**Pseudomonas aeruginosa trpC, Indole-3-glycerol phosphate synthase**

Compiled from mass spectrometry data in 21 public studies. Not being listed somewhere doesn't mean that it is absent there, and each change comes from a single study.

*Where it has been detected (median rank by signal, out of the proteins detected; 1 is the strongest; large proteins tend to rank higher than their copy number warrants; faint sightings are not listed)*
- cultured cells (Pseudomonas aeruginosa with Pseudomonas phage WCHPA-P1) | no. 610 of 3400 (1 study)
- pellicle biofilm | no. 550 of 1800 (1 study)
- cultured cells | no. 810 of 2700 (19 studies, middle half 670 to 1000)
- cultured cells (Pseudomonas aeruginosa with Pseudomonas phage phiKZ) | no. 950 of 3000 (2 studies, 820 to 1100)
- intracellular in epithelial cells (Pseudomonas aeruginosa with Homo sapiens) | no. 2100 of 4200 (1 study)

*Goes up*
- Pseudomonas aeruginosa clinical isolate LESB58 grown in cation-adjusted Mueller-Hinton broth; hydrogen peroxide (2 h) vs untreated 2 h control: 1.7× (n=4)
- Pseudomonas aeruginosa PA14 cultures; miaA deletion vs wild type: 24× (n=3)

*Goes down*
- Pseudomonas aeruginosa clinical isolate LESB58 grown in cation-adjusted Mueller-Hinton broth; carbenicillin (4 h) vs untreated 4 h control: 1.9× (n=4)
- Pseudomonas aeruginosa PA14 cultures; two trpL leader mutations vs miaA deletion alone: 4.2× (n=3)